**DDX46, Probable ATP-dependent RNA helicase DDX46 in Homo sapiens (entries 1 to 240 of 962)**

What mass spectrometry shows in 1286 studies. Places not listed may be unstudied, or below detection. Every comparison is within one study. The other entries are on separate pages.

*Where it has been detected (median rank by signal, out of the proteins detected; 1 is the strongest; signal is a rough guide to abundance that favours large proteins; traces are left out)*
  cervical squamous cell carcinoma cells | #78 of 6300 (1 study)
  SNU-423 cells | #95 of 6600 (1 study)
  ovarian clear cell carcinoma cells | #110 of 6100 (1 study)
  SNU-C5 cells | #140 of 8000 (1 study)
  SNU-C5 cells (Homo sapiens with Escherichia coli) | #150 of 9100 (1 study)
  Hep3B2.1-7 cells | #130 of 6600 (1 study)
  LM2 cells | #140 of 7400 (1 study)
  MCF7 and T47D cells | #140 of 7400 (1 study)
  OCI-Ly1 cells | #160 of 7900 (1 study)
  GSC456 glioblastoma stem cells | #150 of 7000 (1 study)
  embryoid bodies | #160 of 7200 (1 study)
  TEX cells | #170 of 6800 (1 study)
  cultured breast cell line | #180 of 6900 (1 study)
  KM12L4a cells | #170 of 5600 (1 study)
  D283 Med cells | #230 of 9600 (1 study)
  1BR3-hTERT cells | #220 of 7400 (1 study)
  U1 cells (Homo sapiens with Human immunodeficiency virus 1) | #210 of 6400 (1 study)
  NCI-H1568 cells | #220 of 7200 (1 study)
  stem cell-derived cerebral organoids | #200 of 5600 (1 study)
  iPSC-derived neural cells | #250 of 8300 (1 study)
  RC-K8 cells | #240 of 7800 (1 study)
  LS180 cells | #300 of 11000 (1 study)
  cancer cell lines | #250 of 7300 (1 study)
  CHME3 cells | #180 of 3800 (1 study)
  MOLT-4 cells | #220 of 5600 (2 studies, 160 to 280)
  MDA-MB-231-LM2 cells | #220 of 5600 (1 study)
  HEK293T cells (Homo sapiens with Severe acute respiratory syndrome coronavirus 2) | #220 of 5200 (1 study)
  MEL202 R625G-DEG cells | #270 of 7900 (1 study)
  HLE-B3 cells | #210 of 4600 (1 study)
  RD cells (Homo sapiens with Enterovirus A71) | #160 of 2600 (1 study)
  Flp-In T-REx 293 cells | #300 of 8300 (1 study)
  iPSC-derived neuronal cells | #290 of 7600 (1 study)
  A549-hACE2 cells (Homo sapiens with Severe acute respiratory syndrome coronavirus 2) | #280 of 6700 (1 study)
  A549-hACE2 cells | #280 of 6700 (1 study)
  NCI-H929 cells | #320 of 8500 (1 study)
  A549 cells (Homo sapiens with Human adenovirus C serotype 5) | #270 of 5600 (1 study)
  A673 cells | #280 of 5900 (2 studies, 43 to 530)
  urothelial cells | #330 of 7500 (1 study)
  1321N1 cells | #400 of 11000 (1 study)
  MDA-MB-468 cells | #290 of 5600 (5 studies, 240 to 1100)
  urothelial cells (Homo sapiens with BK polyomavirus) | #340 of 7500 (1 study)
  KBM-7 cells | #340 of 7500 (1 study)
  osteosarcoma cells | #330 of 7100 (1 study)
  renal proximal tubular epithelial cells | #350 of 7500 (1 study)
  GP2d cells | #320 of 6200 (1 study)
  KYSE-270 cells | #380 of 8300 (1 study)
  LNCaP AI cells | #340 of 6700 (1 study)
  renal proximal tubular epithelial cells (Homo sapiens with BK polyomavirus) | #360 of 7500 (1 study)
  K029A cells | #340 of 6600 (1 study)
  BT-549 cells | #320 of 5900 (4 studies, 120 to 420)
  JJN-3 cells | #390 of 8400 (1 study)
  peripheral blood mononuclear cells | #330 of 5900 (5 studies, 260 to 1900)
  hESC-derived organoids | #370 of 7200 (1 study)
  SU.86.86 cells | #390 of 7900 (1 study)
  MKN45 cells | #220 of 2400 (1 study)
  THP-1 macrophages (Homo sapiens with Vaccinia virus) | #380 of 7200 (1 study)
  tear fluid | #220 of 2500 (2 studies, 210 to 240)
  tumor | #360 of 6200 (1 study)
  293T cells (Homo sapiens with Severe acute respiratory syndrome coronavirus 2) | #400 of 7600 (1 study)
  lymphoma cell lines | #440 of 9100 (1 study)
  KMS-34 cells | #330 of 4700 (1 study)
  fibroblasts (Homo sapiens with Murine respirovirus) | #410 of 7300 (1 study)
  N/TERT-1 keratinocytes | #410 of 6900 (1 study)
  Panc 10.05 cells | #380 of 5500 (1 study)
  SF188 cells | #270 of 2800 (1 study)
  NCI-H660 cells | #500 of 9500 (1 study)
  EA.hy926 cells | #460 of 7900 (2 studies, 380 to 540)
  cultured cancer cells | #480 of 8300 (1 study)
  KM12 cells | #390 of 5500 (2 studies, 130 to 650)
  Ishikawa cells | #390 of 5400 (2 studies, 190 to 600)
  LN-229 cells | #290 of 2900 (1 study)
  COR-L24 cells | #500 of 8500 (1 study)
  Caco-2 cells (Homo sapiens with Severe acute respiratory syndrome coronavirus 2) | #390 of 5100 (4 studies, 260 to 520)
  astrocytes (Homo sapiens with Human immunodeficiency virus 1 with Severe acute respiratory syndrome coronavirus 2) | #410 of 5600 (1 study)
  CD4+CCR6+ T cells | #390 of 5000 (1 study)
  BPH1 cells | #220 of 1600 (1 study)
  SW1710 cells | #280 of 2500 (1 study)
  MD55A3 cells | #500 of 7700 (1 study)
  kidney tubular epithelial cells | #550 of 9200 (1 study)
  pericytes (Homo sapiens with Severe acute respiratory syndrome coronavirus 2) | #460 of 6500 (1 study)
  HFFF-TERT fibroblasts (Homo sapiens with Human betaherpesvirus 5) | #480 of 7000 (2 studies, 420 to 550)
  fibroblasts (Homo sapiens with human cytomegalovirus) | #470 of 6600 (1 study)
  HFFF-TERT fibroblasts (Homo sapiens with Vaccinia virus) | #480 of 6900 (2 studies, 480 to 490)
  HFFF-TERT fibroblasts | #480 of 6900 (2 studies, 480 to 490)
  THP-1 cells (Homo sapiens with Semliki Forest virus) | #410 of 4900 (1 study)
  HK-2 cells (Homo sapiens with Severe acute respiratory syndrome coronavirus 2) | #390 of 4300 (1 study)
  A549 cells (Homo sapiens with Influenza A virus) | #500 of 7100 (4 studies, 180 to 740)
  pericytes | #480 of 6500 (1 study)
  Hs 578T cells | #450 of 5600 (2 studies, 160 to 750)
  acute myeloid leukemia cells | #400 of 4300 (1 study)
  PNT1A cells | #440 of 5300 (1 study)
  pericytes (Homo sapiens with Human immunodeficiency virus 1 with Severe acute respiratory syndrome coronavirus 2) | #490 of 6500 (1 study)
  HCCLM3 cells | #470 of 5800 (1 study)
  gastric cancer cell lines | #530 of 7500 (1 study)
  NCM460 cells | #230 of 1300 (1 study)
  HFFF2 cells (Homo sapiens with Human betaherpesvirus 5) | #510 of 6800 (1 study)
  low-grade serous ovarian carcinoma cell lines | #470 of 5500 (1 study)
  astrocytes (Homo sapiens with Severe acute respiratory syndrome coronavirus 2) | #470 of 5600 (1 study)
  Ewing sarcoma xenograft tumors (Homo sapiens with Mus musculus) | #470 of 5600 (1 study)
  giant cell tumor of bone cells | #540 of 7000 (1 study)
  mammary epithelial and breast cancer cell lines | #420 of 4300 (1 study)
  Merkel cell carcinoma xenograft tumor (Homo sapiens with Mus musculus) | #660 of 11000 (1 study)
  urothelial tumoroids | #400 of 3800 (1 study)
  HaCaT cells (Homo sapiens with Human alphaherpesvirus 1) | #490 of 5800 (1 study)
  SK-N-SH cells (Homo sapiens with Severe acute respiratory syndrome coronavirus 2) | #440 of 4600 (1 study)
  pleura | #490 of 5500 (1 study)
  TIG-3 cells | #540 of 6700 (1 study)
  PLB-985 cells | #500 of 5900 (1 study)
  TT cells | #590 of 8100 (1 study)
  iPSC-derived retinal pigment epithelium | #570 of 7600 (1 study)
  fibroblasts (Homo sapiens with Human betaherpesvirus 5) | #550 of 6900 (1 study)
  SW480 and SW620 cells | #400 of 3700 (1 study)
  naive pluripotent stem cells | #440 of 4300 (1 study)
  RT-112 cells | #340 of 2600 (2 studies, 320 to 360)
  PSN1 cells | #640 of 8900 (1 study)
  Huh7 cells (Homo sapiens with Severe acute respiratory syndrome coronavirus 2) | #520 of 5900 (2 studies, 470 to 570)
  breast cell lines | #330 of 2300 (1 study)
  SIG-M5 cells | #520 of 5800 (1 study)
  pancreatic neuroendocrine neoplasm | #570 of 7000 (1 study)
  92-1 cells | #370 of 2900 (1 study)
  SK-MEL-2 cells | #560 of 6600 (1 study)
  CD34+ hematopoietic stem/progenitor cells | #580 of 7000 (1 study)
  SK-MEL-28 cells | #580 of 7000 (2 studies, 460 to 690)
  OMM2.3 cells | #400 of 3300 (1 study)
  GAMG cells | #600 of 7400 (1 study)
  LGG275 astrocytoma cells | #510 of 5300 (1 study)
  AC16 cells (Homo sapiens with Severe acute respiratory syndrome coronavirus 2) | #460 of 4400 (1 study)
  iPSC-derived cardiac cells | #580 of 6800 (1 study)
  BT-474 cells | #540 of 5800 (4 studies, 250 to 1500)
  JeKo-1 cells | #520 of 5500 (1 study)
  Huh7 cells (Homo sapiens with MERS coronavirus) | #590 of 6900 (1 study)
  A549-ACE2 cells | #540 of 5700 (3 studies, 140 to 1100)
  UM-UC-3 cells | #460 of 4100 (2 studies, 390 to 530)
  C-28/I2 cells | #440 of 3800 (1 study)
  HCT116 cells | #510 of 5100 (34 studies, middle half 370 to 670)
  LS1034 cells | #640 of 7900 (1 study)
  CHP-212 cells | #320 of 1900 (1 study)
  HEL92.1.7 cells | #550 of 5800 (1 study)
  HEK293A cells | #480 of 4400 (1 study)
  MDA-MB-435 cells | #330 of 2000 (1 study)
  451Lu cells | #460 of 4000 (1 study)
  T24 cells | #490 of 4400 (4 studies, 170 to 1600)
  SUM159PT cells | #560 of 5600 (5 studies, 230 to 1200)
  A549-ACE2 cells (Homo sapiens with Severe acute respiratory syndrome coronavirus 2) | #560 of 5700 (3 studies, 120 to 1200)
  SKM-1 cells | #580 of 6000 (1 study)
  ML-2 cells | #570 of 5800 (1 study)
  HEK293 Flp-In cells | #690 of 8400 (1 study)
  testis | #570 of 5700 (1 study)
  HPB-ALL cells | #430 of 3200 (1 study)
  A375 cells | #570 of 5800 (15 studies, middle half 430 to 1000)
  HFFF2 cells | #620 of 6700 (1 study)
  OCI-AML5 cells | #590 of 5900 (1 study)
  synovial membrane | #640 of 7000 (1 study)
  Kasumi-1 cells | #520 of 4500 (3 studies, 230 to 630)
  QBI-293 cells | #650 of 7000 (1 study)
  U937 cells | #570 of 5400 (6 studies, 110 to 1100)
  bladder cancer cell lines | #540 of 4900 (1 study)
  low-grade serous ovarian cancer cells | #450 of 3400 (1 study)
  H9 embryonic stem cells | #520 of 4600 (1 study)
  293T cells | #570 of 5400 (2 studies, 400 to 740)
  MelJuSo cells | #550 of 5000 (2 studies, 420 to 680)
  T2 cells | #540 of 4700 (1 study)
  RKO cells | #540 of 4700 (8 studies, middle half 340 to 570)
  SKOV3-IP1 cells | #630 of 6300 (1 study)
  UT-7 cells | #610 of 5900 (1 study)
  Flp-In 293 cells | #700 of 7700 (1 study)
  A549 cells (Homo sapiens with Influenza B virus) | #580 of 5300 (1 study)
  urothelial tumor cells | #490 of 3700 (1 study)
  memory T cells | #600 of 5500 (1 study)
  medulloblastoma | #700 of 7700 (2 studies, 680 to 730)
  liver sinusoidal endothelial cells | #670 of 6800 (1 study)
  A549 cells | #630 of 6200 (29 studies, middle half 360 to 930)
  P12-ICHIKAWA cells | #460 of 3300 (1 study)
  WM239A cells | #680 of 7200 (1 study)
  HSB-2 cells | #470 of 3300 (1 study)
  SK-N-BE(2) cells (Homo sapiens with Human alphaherpesvirus 3) | #610 of 5600 (1 study)
  SW480 cells | #650 of 6500 (9 studies, middle half 600 to 990)
  Calu-3 cells (Homo sapiens with Severe acute respiratory syndrome coronavirus 2) | #710 of 7400 (4 studies, 170 to 1200)
  Expi293F cells | #480 of 3400 (1 study)
  ME-1 cells | #620 of 5800 (1 study)
  medulloblastoma tumor | #750 of 8300 (1 study)
  T-REx-293 cells | #700 of 7100 (2 studies, 470 to 930)
  SK-MEL-239 cells | #570 of 4700 (1 study)
  iPSC-derived astrocytes (Homo sapiens with JC polyomavirus) | #730 of 7600 (1 study)
  KARPAS-45 cells | #490 of 3400 (1 study)
  HFFF-TERT fibroblasts (Homo sapiens with human cytomegalovirus) | #640 of 5800 (1 study)
  RS4;11 cells | #640 of 5800 (1 study)
  embryonic stem cells | #720 of 7100 (6 studies, 230 to 4400)
  placenta barrier model | #720 of 7000 (1 study)
  CCRF-CEM cells | #520 of 3600 (1 study)
  Mast97 cells | #800 of 8700 (1 study)
  HL-60 cells | #630 of 5400 (5 studies, 260 to 840)
  OCI-AML2 cells | #630 of 5200 (2 studies, 560 to 700)
  MDA-MB-231 cells | #580 of 4500 (37 studies, middle half 360 to 1000)
  SeAx cells | #520 of 3500 (1 study)
  NB4 cells | #680 of 6000 (1 study)
  UPMD2 cells | #490 of 3200 (1 study)
  bone marrow plasma cells | #620 of 4900 (2 studies, 210 to 1000)
  ARPE-19 cells | #720 of 6600 (2 studies, 290 to 1100)
  prostate cancer cells | #810 of 8400 (2 studies, 690 to 940)
  PL-21 cells | #680 of 5700 (1 study)
  LS174T cells | #610 of 4700 (2 studies, 610 to 620)
  Huh1 cells | #690 of 5900 (2 studies, 410 to 960)
  induced pluripotent stem cells | #750 of 7000 (20 studies, middle half 570 to 950)
  MAST109 cells | #840 of 8700 (1 study)
  naive T cells | #660 of 5400 (1 study)
  SW1990 cells | #750 of 7000 (1 study)
  EOL-1 cells | #690 of 5900 (1 study)
  hTERT RPE-1 cells | #760 of 7100 (3 studies, 340 to 1100)
  SW1463 cells | #840 of 8600 (1 study)
  Burkitt lymphoma tumor | #630 of 4900 (1 study)
  lymphoblastoid cells | #550 of 3600 (2 studies, 420 to 680)
  peripheral blood leukemia cells | #680 of 5600 (3 studies, 660 to 680)
  peripheral blood AML blasts | #680 of 5500 (1 study)
  ALL-SIL cells | #520 of 3300 (1 study)
  SD-1 cells | #690 of 5700 (1 study)
  retinal pigment epithelium | #770 of 7100 (1 study)
  C1R cells | #440 of 2200 (1 study)
  Ewing sarcoma cells | #790 of 7300 (1 study)
  head and neck squamous cell carcinoma tumor | #880 of 9200 (1 study)
  H1792 cells | #500 of 2900 (1 study)
  Mono-Mac-6 cells | #730 of 6000 (1 study)
  luminal progenitor cells | #720 of 5800 (1 study)
  OECM-1 cells | #770 of 6700 (1 study)
  SCaBER cells | #690 of 5400 (1 study)
  A-498 cells | #690 of 5300 (2 studies, 530 to 850)
  kidney tubulointerstitium | #780 of 6800 (1 study)
  HEK293 cells | #690 of 5300 (52 studies, middle half 500 to 930)
  pancreatic cancer cells | #760 of 6300 (3 studies, 600 to 1200)
  SET-2 cells | #740 of 5900 (1 study)
  OCI-AML3 cells | #630 of 4300 (3 studies, 600 to 830)
  DAOY cells | #740 of 5900 (2 studies, 720 to 760)
  MM6 cells | #740 of 5900 (1 study)
  THP-1 cells | #640 of 4400 (19 studies, middle half 450 to 770)
  Calu-3 cells | #840 of 7400 (2 studies, 470 to 1200)
  PEER cells | #570 of 3400 (1 study)
  tumor pericytes | #730 of 5600 (1 study)
  HEK293T cells | #700 of 5100 (48 studies, middle half 440 to 880)
  K562 cells | #760 of 5900 (21 studies, middle half 650 to 1000)
  KCNR cells | #920 of 8700 (1 study)